Leucine carboxyl methyltransferase 1 (ppm1), Schizosaccharomyces pombe

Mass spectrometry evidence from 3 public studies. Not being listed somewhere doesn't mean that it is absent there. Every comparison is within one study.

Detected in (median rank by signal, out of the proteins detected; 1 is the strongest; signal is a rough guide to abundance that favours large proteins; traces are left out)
cultured cells — no. 2000 of 3600 (1 study)

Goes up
fission yeast p41-nmt1:slp1 cells grown in EMM | thiamine (4 h, slp1 repression) vs 0 h | 2.1x (n=4)
fission yeast p41-nmt1:slp1 cells grown in EMM | thiamine (5 h, slp1 repression) vs 0 h | 2.2x (n=4)
fission yeast p41-nmt1:slp1 cells grown in EMM | thiamine (6 h, slp1 repression) vs 0 h | 2.3x (n=4)
Schizosaccharomyces pombe whole-cell lysates | phosphate-free medium for 4 h vs before starvation | 1.4x
Schizosaccharomyces pombe whole-cell lysates | phosphate-free medium for 8 h vs before starvation | 1.5x
Schizosaccharomyces pombe whole-cell lysates | phosphate-free medium for 12 h vs before starvation | 1.5x
Schizosaccharomyces pombe whole-cell lysates | phosphate-free medium for 24 h vs before starvation | 1.4x